## ACC1 – Acetyl-CoA carboxylase in Candida albicans

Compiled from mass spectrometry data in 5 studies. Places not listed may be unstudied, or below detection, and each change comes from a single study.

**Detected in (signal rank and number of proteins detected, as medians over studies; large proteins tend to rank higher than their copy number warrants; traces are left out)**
cultured cells: #150 of 3600 (3 studies, 33 to 320)
bone marrow-derived macrophages (Mus musculus with Candida albicans): #440 of 9300 (1 study)

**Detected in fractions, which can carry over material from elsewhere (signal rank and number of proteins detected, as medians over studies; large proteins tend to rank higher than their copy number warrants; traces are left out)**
cultured cells, mitochondria: #44 of 2000 (1 study)

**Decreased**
Spider medium vs YNB minimal medium, in Candida albicans SC5314 cells: 1.6-fold (n=4)